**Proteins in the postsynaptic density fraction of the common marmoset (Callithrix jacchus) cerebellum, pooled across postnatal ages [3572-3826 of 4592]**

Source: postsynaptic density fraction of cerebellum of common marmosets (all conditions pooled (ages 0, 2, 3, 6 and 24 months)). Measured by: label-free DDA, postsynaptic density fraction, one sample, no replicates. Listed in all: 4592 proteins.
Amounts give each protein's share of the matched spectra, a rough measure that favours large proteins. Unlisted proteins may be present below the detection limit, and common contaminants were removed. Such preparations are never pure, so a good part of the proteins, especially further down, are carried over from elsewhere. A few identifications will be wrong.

id,description,abundance (ppm)
gi532522512,cytoplasmic FMR1-interacting protein 2,24
gi675769253,serine/threonine-protein kinase PAK 3 isoform X2,24
gi296211207,COP9 signalosome complex subunit 7a,24
gi296233762,serine/threonine-protein kinase PAK 4 isoform X1,24
gi296231443,beta-2-syntrophin,24
gi1060946970,apoptosis-inducing factor 2,24
gi532522236,transcriptional repressor CTCF isoform 1,24
gi532442101,DNA ligase 4,24
gi532346831,ski oncogene,24
gi296193304,glutamate receptor 1 isoform X2,24
gi296223392,S-adenosylmethionine synthase,24
gi1060953090,integrin beta-1-binding protein 1 isoform X1,24
gi1060935106,mitochondrial import receptor subunit TOM5 homolog,24
gi296222772,cadherin-20,24
gi326633202,ubiquitin-conjugating enzyme E2 variant 1,24
gi1061017498,neuron navigator 3 isoform X1,24
gi296214433,ras-related protein Rab-2B,24
gi675650781,histone H1.3,24
gi675685131,tropomyosin alpha-1 chain isoform X10,24
gi1060931399,double-stranded RNA-binding protein Staufen homolog 2-like,24
gi1060994546,TOM1-like protein 2 isoform X1,24
gi1060979683,calcium/calmodulin-dependent protein kinase type II subunit delta isoform X29,24
gi532210309,von Willebrand factor preproprotein,24
gi675665973,dedicator of cytokinesis protein 10 isoform X5,24
gi675635924,dedicator of cytokinesis protein 9 isoform X4,24
gi532201057,coatomer subunit gamma-2,24
gi532214051,utrophin,24
gi1061008810,regulator of nonsense transcripts 2 isoform X1,24
gi1061011729,delta(24)-sterol reductase,24
gi1061017786,protein NEDD1,24
gi296197606,serine/threonine-protein phosphatase 1 regulatory subunit 10,24
gi532285664,protocadherin-16 precursor,24
gi532506883,metastasis-associated protein MTA2,24
gi675767514,oligophrenin-1,24
gi1061012876,lymphocyte function-associated antigen 3 isoform X1,24
gi1060989225,interactor protein for cytohesin exchange factors 1 isoform X1,24
gi532513800,kinesin heavy chain isoform 5A,24
gi296209757,sorcin,24
gi296193434,mitogen-activated protein kinase 9 isoform X5,24
gi1060943853,isoaspartyl peptidase/L-asparaginase,24
gi675644848,sorting nexin-2 isoform X1,24
gi1060953826,coiled-coil domain-containing protein 50 isoform X1,24
gi1060953833,fibroblast growth factor 12 isoform X1,24
gi1060964174,Kv channel-interacting protein 1,24
gi1060974765,programmed cell death protein 5 isoform X1,24
gi1060997379,phospholipase D2 isoform X1,24
gi296191072,general transcription factor 3C polypeptide 4,24
gi1061013414,tensin-3,24
gi296202910,NF-kappa-B inhibitor-interacting Ras-like protein 2,24
gi675767887,"phosphorylase b kinase regulatory subunit alpha, skeletal muscle isoform isoform X1",24
gi296223175,ashwin isoform X1,24
gi532447153,E3 ubiquitin-protein ligase makorin-1 isoform 1,24
gi532510558,adherens junction-associated protein 1 precursor,24
gi532513182,cadherin-18 isoform 1 preproprotein,24
gi532515452,protein FAM45A,24
gi675640232,dipeptidyl peptidase 2 isoform X1,24
gi675644365,putative monooxygenase p33MONOX isoform X1,24
gi675663148,NT-3 growth factor receptor isoform X7,24
gi675671105,endophilin-B1 isoform X1,24
gi675711133,ADP-ribosylation factor-like protein 3 isoform X1,24
gi1060989550,FGFR1 oncogene partner isoform X1,24
gi1060954222,cadherin EGF LAG seven-pass G-type receptor 3,22
gi1060958440,raftlin,22
gi296218546,syntaxin-5,22
gi532279360,centrosome-associated protein CEP250,22
gi675679581,aladin,22
gi675750202,inactive phospholipase D5 isoform X1,22
gi532447991,coronin-1B,22
gi1060977720,protein FRG1,22
gi296210182,GTP-binding protein Rheb isoform X2,22
gi296205284,small ubiquitin-related modifier 1,22
gi296202947,polymerase I and transcript release factor,22
gi296199160,clavesin-2,22
gi296191026,exosome complex component RRP4 isoform X1,22
gi1061004397,pre-mRNA-processing factor 40 homolog A isoform X1,22
gi1060972398,NEDD8-conjugating enzyme Ubc12,22
gi675687006,myelin expression factor 2 isoform X2,22
gi1060939834,protein phosphatase 1A,22
gi1060939635,atlastin-1 isoform X1,22
gi296225353,poly(rC)-binding protein 4 isoform X1,22
gi296207616,stromal membrane-associated protein 2 isoform X1,22
gi675766528,cyclin-dependent kinase 16,22
gi675669450,hippocalcin-like protein 4,22
gi296210668,transportin-3 isoform X1,22
gi296214839,mitochondrial 2-oxodicarboxylate carrier isoform X1,22
gi296219286,cytosolic Fe-S cluster assembly factor NUBP2 isoform X2,22
gi296221710,BCL2/adenovirus E1B 19 kDa protein-interacting protein 3-like isoform X1,22
gi296223855,endoplasmic reticulum lectin 1 isoform X1,22
gi296227673,protein phosphatase 1L,22
gi296234000,zinc finger protein 428,22
gi390459010,probable 28S rRNA (cytosine-C(5))-methyltransferase isoform X1,22
gi532517426,lanosterol synthase isoform 1,22
gi532524190,piggyBac transposable element-derived protein 5,22
gi675639809,rap guanine nucleotide exchange factor 1 isoform X4,22
gi675644317,zinc finger protein 346 isoform X1,22
gi675647608,U6 snRNA-associated Sm-like protein LSm6,22
gi675665556,"myosin light chain 1/3, skeletal muscle isoform isoform X1",22
gi675737598,protein kinase C iota type,22
gi675761739,LOW QUALITY PROTEIN: hormone-sensitive lipase,22
gi675768855,transcription elongation factor A protein-like 4,22
gi532448465,nuclear factor 1 X-type isoform 3,22
gi675749535,calcium/calmodulin-dependent protein kinase type 1G isoform X1,22
gi296200183,synaptosomal-associated protein 25 isoform X2,22
gi1061018547,LOW QUALITY PROTEIN: coiled-coil domain-containing protein 92,22
gi296207834,guanine nucleotide-binding protein G(I)/G(S)/G(O) subunit gamma-5,22
gi296203215,WW domain-binding protein 2 isoform X1,22
gi296200287,D-tyrosyl-tRNA(Tyr) deacylase 1,22
gi296199013,ribosome production factor 2 homolog isoform X1,22
gi296198754,mRNA-capping enzyme isoform X1,22
gi296189815,"iron-sulfur cluster assembly 1 homolog, mitochondrial isoform X2",22
gi1061006442,protein lifeguard 3,22
gi675737579,60S ribosomal protein L22-like 1 isoform X1,22
gi1060976175,secretory carrier-associated membrane protein 4,22
gi1060935751,ras-specific guanine nucleotide-releasing factor RalGPS1 isoform X1,22
gi1061020166,probable E3 ubiquitin-protein ligase MID2 isoform X1,22
gi1060959204,rab GTPase-activating protein 1-like,22
gi1060933844,plastin-2,22
gi296199683,myosin regulatory light polypeptide 9,22
gi296210944,loss of heterozygosity 12 chromosomal region 1 protein isoform X1,22
gi296221917,store-operated calcium entry-associated regulatory factor isoform X1,22
gi675766775,polyglutamine-binding protein 1 isoform X1,22
gi296225291,tumor suppressor candidate 2,22
gi296226725,"transmembrane protein 70, mitochondrial",22
gi296235239,dynein light chain Tctex-type 3,22
gi296237315,"39S ribosomal protein L51, mitochondrial isoform X1",22
gi296237918,"essential MCU regulator, mitochondrial",22
gi532207647,solute carrier family 22 member 17 isoform a,22
gi532503936,ATP-dependent DNA helicase Q1,22
gi675637982,sodium/potassium/calcium exchanger 2 isoform X1,22
gi675642441,ragulator complex protein LAMTOR4,22
gi675643989,LOW QUALITY PROTEIN: Golgi to ER traffic protein 4 homolog,22
gi675648599,nucleosome assembly protein 1-like 5,22
gi675662379,lipoma HMGIC fusion partner,22
gi675681228,rab-3A-interacting protein isoform X1,22
gi675733540,ribosome biogenesis regulatory protein homolog,22
gi532441089,alpha-1-syntrophin,22
gi532521976,transcriptional regulator ATRX isoform 1,22
gi675658252,centrobin,22
gi1060955342,zinc finger protein 148,22
gi1060959745,ankyrin repeat domain-containing protein 34A,22
gi1060956484,tumor protein D52,22
gi1060952708,translation initiation factor eIF-2B subunit delta isoform X1,22
gi1060946389,E3 ubiquitin-protein ligase BRE1B,22
gi1060942364,UV radiation resistance-associated gene protein,22
gi1060936599,catechol O-methyltransferase isoform X3,22
gi296196931,"protein phosphatase 2, regulatory subunit B, gamma isoform X4",22
gi675708573,AP-3 complex subunit mu-1 isoform X1,22
gi1060992058,LOW QUALITY PROTEIN: heat shock 70 kDa protein 12B,22
gi675661700,"pyrroline-5-carboxylate reductase 1, mitochondrial isoform X3",22
gi1060948485,LOW QUALITY PROTEIN: WD repeat-containing protein 24,22
gi1060971853,LOW QUALITY PROTEIN: bifunctional polynucleotide phosphatase/kinase,22
gi675758716,A-kinase anchor protein 8 isoform X1,22
gi296193299,glycine receptor subunit alpha-1 isoform X1,22
gi296194738,rapamycin-insensitive companion of mTOR isoform X1,22
gi296225621,succinyl-CoA ligase,22
gi390473684,proline synthase co-transcribed bacterial homolog protein isoform X1,22
gi390480336,centrin-2,22
gi532208605,lactadherin isoform a preproprotein,22
gi532274852,mitogen-activated protein kinase kinase kinase 10,22
gi532281140,shootin-1 isoform a,22
gi532347311,protocadherin alpha-C2 isoform 1 precursor,22
gi532503472,methyl-CpG-binding domain protein 3,22
gi675652694,cullin-9 isoform X1,22
gi1060964039,ADP-ribosylation factor-like protein 10,22
gi1060964546,E3 ubiquitin-protein ligase Praja-2,22
gi1060967814,adhesion G-protein coupled receptor G1 isoform X1,22
gi1060973543,E3 ubiquitin-protein ligase RNF126 isoform X1,22
gi532441395,glutathione S-transferase theta-1,22
gi532512932,signal transducer and activator of transcription 3 isoform 1,22
gi675655324,protein NDRG3 isoform X3,22
gi675665844,autophagy-related protein 9A,22
gi675695853,spliceosome-associated protein CWC15 homolog,22
gi675734313,inositol monophosphatase 1,22
gi675738817,COMM domain-containing protein 2,22
gi675752688,"pyruvate dehydrogenase phosphatase regulatory subunit, mitochondrial isoform X1",22
gi532291476,C-Jun-amino-terminal kinase-interacting protein 2 isoform 1,22
gi532271100,netrin receptor UNC5B isoform 1 precursor,22
gi315630398,selenoprotein S,22
gi296230793,histone-lysine N-methyltransferase SMYD3 isoform X1,22
gi296226957,"NADH dehydrogenase (ubiquinone) complex I, assembly factor 6 isoform X1",22
gi296218657,multifunctional methyltransferase subunit TRM112-like protein,22
gi296218462,flap endonuclease 1,22
gi296217902,CD44 antigen isoform X14,22
gi296206879,mRNA turnover protein 4 homolog,22
gi296206180,heat shock 70 kDa protein 14 isoform X1,22
gi296202728,protein phosphatase 1 regulatory subunit 1B isoform X1,22
gi1061009716,E3 ubiquitin-protein ligase MIB2 isoform X1,22
gi1061005365,serine/threonine-protein phosphatase 6 regulatory ankyrin repeat subunit B isoform X1,22
gi1060993954,glucose-induced degradation protein 8 homolog,22
gi1060976201,interferon regulatory factor 2-binding protein 1,22
gi675692451,nesprin-3,22
gi296213956,selenocysteine insertion sequence-binding protein 2-like isoform X1,22
gi675729820,contactin-4 isoform X1,22
gi675740954,golgin subfamily A member 4 isoform X1,22
gi532504586,transcriptional repressor protein YY1,22
gi532502790,RNA-binding protein 28 isoform 1,22
gi532445063,nuclear valosin-containing protein-like isoform 1,22
gi296203156,nuclear pore complex protein Nup85 isoform X1,22
gi1061005128,PTB domain-containing engulfment adapter protein 1 isoform X6,22
gi1060956700,testis-specific Y-encoded-like protein 5,22
gi1061018089,anaphase-promoting complex subunit 7 isoform X1,22
gi675649586,SLAIN motif-containing protein 2 isoform X1,22
gi675670212,nucleoporin NDC1 isoform X1,22
gi296210936,cyclin-dependent kinase inhibitor 1B,19
gi296213129,P2X purinoceptor 7 isoform X1,19
gi1060978398,carboxypeptidase E,19
gi532522514,cytoplasmic FMR1-interacting protein 2,19
gi532523582,voltage-dependent calcium channel subunit alpha-2/delta-2 isoform c,19
gi296207991,"carnitine O-palmitoyltransferase 2, mitochondrial",19
gi296206115,splicing factor 45,19
gi296204048,tyrosine-protein kinase Fes/Fps,19
gi296197863,estradiol 17-beta-dehydrogenase 8,19
gi1061019510,protein phosphatase 1 regulatory subunit 3F,19
gi1061003257,APC membrane recruitment protein 3,19
gi1061002081,LOW QUALITY PROTEIN: proteasome activator complex subunit 1-like,19
gi296217718,ubiquitin-conjugating enzyme E2 variant 3 isoform X1,19
gi1060963260,"LOW QUALITY PROTEIN: pro-neuregulin-2, membrane-bound isoform",19
gi1060960559,ATP-sensitive inward rectifier potassium channel 10,19
gi1060935206,testis-expressed sequence 10 protein isoform X1,19
gi1060935136,nuclear cap-binding protein subunit 1 isoform X2,19
gi532287316,calcium/calmodulin-dependent protein kinase type II subunit gamma isoform 1,19
gi1060931909,ATP-sensitive inward rectifier potassium channel 12 isoform X1,19
gi1060946676,"glutamate receptor ionotropic, delta-1",19
gi532516628,gamma-aminobutyric acid receptor subunit alpha-3 precursor,19
gi675773222,lymphocyte-specific protein 1,19
gi675768041,magnesium transporter protein 1,19
gi675767606,PDZ domain-containing protein 11 isoform X1,19
gi675761071,"28S ribosomal protein S12, mitochondrial",19
gi675755628,pyridoxal kinase isoform X1,19
gi675742704,lysM and putative peptidoglycan-binding domain-containing protein 1,19
gi532518006,glutamate receptor 4 isoform 2 precursor,19
gi532345581,lanC-like protein 2,19
gi296221197,survival of motor neuron-related-splicing factor 30 isoform X1,19
gi675659773,"GTPase Era, mitochondrial",19
gi675748725,LOW QUALITY PROTEIN: prolargin,19
gi675730674,rabenosyn-5,19
gi675687990,intron-binding protein aquarius isoform X1,19
gi675683073,D-amino-acid oxidase isoform X1,19
gi675680350,nascent polypeptide-associated complex subunit alpha isoform X1,19
gi675661107,uncharacterized protein C17orf80 homolog isoform X1,19
gi675724450,LOW QUALITY PROTEIN: structural maintenance of chromosomes protein 6,19
gi675659035,STE20-related kinase adapter protein alpha isoform X1,19
gi675657171,breast carcinoma-amplified sequence 1 isoform X1,19
gi675638791,FSD1-like protein isoform X1,19
gi675638299,LOW QUALITY PROTEIN: dnaJ homolog subfamily B member 5,19
gi675636750,fibronectin type-III domain-containing protein 3A isoform X1,19
gi532281698,dual specificity mitogen-activated protein kinase kinase 7,19
gi532219353,translocation protein SEC63 homolog,19
gi390458914,ataxin-10,19
gi296227553,neutral cholesterol ester hydrolase 1 isoform X1,19
gi675758093,calponin-1 isoform X1,19
gi675722892,atlastin-2 isoform X1,19
gi675696969,"putative lipoyltransferase 2, mitochondrial isoform X1",19
gi675643518,protein YIPF5,19
gi1061015992,WAS protein family homolog 2-like isoform X1,19